## Danio rerio Family with sequence similarity 169 member Ab (fam169ab) [E7F8M9]

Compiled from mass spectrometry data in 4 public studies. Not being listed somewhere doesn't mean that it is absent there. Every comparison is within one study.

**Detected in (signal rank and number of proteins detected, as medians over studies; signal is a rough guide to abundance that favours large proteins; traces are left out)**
* eye | rank 1200 of 2700 (1 study)
* larva | rank 2500 of 6000 (1 study)
* embryo | rank 4400 of 7700 (1 study)
* larval trunk | rank 4400 of 6800 (1 study)

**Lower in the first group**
* bbs1 knockout vs wild type — whole eyes of adult zebrafish — 4-fold (n=4)